## Temperature effect on vitamins and aromatic metabolites in the Antarctic sea-ice diatom Nitzschia lecointei at salinity 32

Axenic cultures of the Antarctic sea-ice diatom Nitzschia lecointei were grown at salinity 32 at either 4 °C or -1 °C, harvested in exponential phase, and analysed for a targeted panel. The panel covers vitamins, cofactors and aromatic metabolites, including methylthioadenosine. Methylthioadenosine is released when S-adenosylmethionine is used for polyamine synthesis.

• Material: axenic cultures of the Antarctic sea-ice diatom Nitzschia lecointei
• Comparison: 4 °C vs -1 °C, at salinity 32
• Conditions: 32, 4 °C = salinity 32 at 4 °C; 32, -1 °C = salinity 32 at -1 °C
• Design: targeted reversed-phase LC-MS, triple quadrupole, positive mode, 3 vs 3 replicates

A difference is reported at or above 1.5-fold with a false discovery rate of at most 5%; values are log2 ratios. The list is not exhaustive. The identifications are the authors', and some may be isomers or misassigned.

Of 17 compounds compared, 1 was higher and none lower in “32, 4 °C” than in “32, -1 °C”.

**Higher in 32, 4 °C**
• Methylthioadenosine	+0.9

Methylthioadenosine is higher in warmer-grown cells. Because it is a by-product of polyamine synthesis, the rise may reflect more active polyamine production at 4 °C.